srsf6b (Serine and arginine rich splicing factor 6b) in Danio rerio [A8DZG2]

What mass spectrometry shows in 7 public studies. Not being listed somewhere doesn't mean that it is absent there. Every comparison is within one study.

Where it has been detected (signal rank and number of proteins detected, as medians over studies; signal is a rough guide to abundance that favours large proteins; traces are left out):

- liver; #440 of 5200 (1 study)
- larva; #530 of 3700 (2 studies, 510 to 560)
- ventricle; #1300 of 5000 (1 study)
- atrium; #1400 of 5300 (1 study)
- sperm; #2200 of 4700 (1 study)
- larval trunk; #2500 of 5700 (1 study)
- PAC2 cells; #3400 of 6400 (1 study)